Centrosomal protein 41 (CEP41) in Sus scrofa

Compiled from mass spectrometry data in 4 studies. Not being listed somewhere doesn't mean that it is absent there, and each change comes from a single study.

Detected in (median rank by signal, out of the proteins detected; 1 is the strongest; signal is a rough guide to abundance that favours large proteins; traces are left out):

  caudate nucleus: no. 2400 of 5100 (1 study)
  cerebral cortex: no. 2500 of 4600 (1 study)
  pancreas: no. 3300 of 6500 (2 studies, 3200 to 3400)
  pancreatic ductal organoids: no. 4400 of 8300 (1 study)